SPATA4 (Spermatogenesis-associated protein 4) in Homo sapiens [Q8NEY3]

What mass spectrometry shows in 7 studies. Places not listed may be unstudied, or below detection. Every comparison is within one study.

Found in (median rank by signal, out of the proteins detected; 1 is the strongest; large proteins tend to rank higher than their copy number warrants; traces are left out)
* femoral artery — #240 of 3600 (1 study)
* sperm — #1400 of 4000 (5 studies, 1000 to 2500)
* iPSC-derived cardiomyocytes — #3400 of 6000 (1 study)